abhd17b (Abhydrolase domain-containing 17B, depalmitoylase) in Danio rerio

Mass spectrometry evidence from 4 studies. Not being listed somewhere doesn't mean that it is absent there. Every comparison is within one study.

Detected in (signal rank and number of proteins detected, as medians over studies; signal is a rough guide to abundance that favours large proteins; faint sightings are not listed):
  embryo — #2700 of 3800 (1 study)
  larval trunk — #3900 of 6800 (1 study)
  PAC2 cells — #4200 of 6400 (1 study)
  larva — #4200 of 6000 (1 study)